lysS, Lysine--tRNA ligase in Rhizobium favelukesii [W6RG69]

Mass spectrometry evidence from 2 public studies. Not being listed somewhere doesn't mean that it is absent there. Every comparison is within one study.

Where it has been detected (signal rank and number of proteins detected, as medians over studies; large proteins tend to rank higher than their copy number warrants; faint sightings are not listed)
  cultured cells  no. 620 of 3300 (1 study)

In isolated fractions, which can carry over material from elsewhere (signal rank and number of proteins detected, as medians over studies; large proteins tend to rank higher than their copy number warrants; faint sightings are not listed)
  cultured cells, cytosol  no. 330 of 1800 (1 study)
  cultured cells, membranes  no. 520 of 2800 (1 study)